**lrp – Leucine-responsive regulatory protein in Bordetella pertussis [Q7VRX6]**

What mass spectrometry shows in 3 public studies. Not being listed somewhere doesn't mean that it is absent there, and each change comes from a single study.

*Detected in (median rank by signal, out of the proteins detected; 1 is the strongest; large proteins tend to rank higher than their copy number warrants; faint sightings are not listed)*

- cultured cells  rank 940 of 1900 (2 studies, 820 to 1100)

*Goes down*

- iron-depleted vs iron-replete medium, wild type — Bordetella pertussis Tohama I cultured in Steiner-Scholte medium — quantified only in WT iron-replete (n=4)
- iron-depleted vs iron-replete medium, hfq mutant — Bordetella pertussis Tohama I cultured in Steiner-Scholte medium — quantified only in hfq mutant iron-replete (n=4)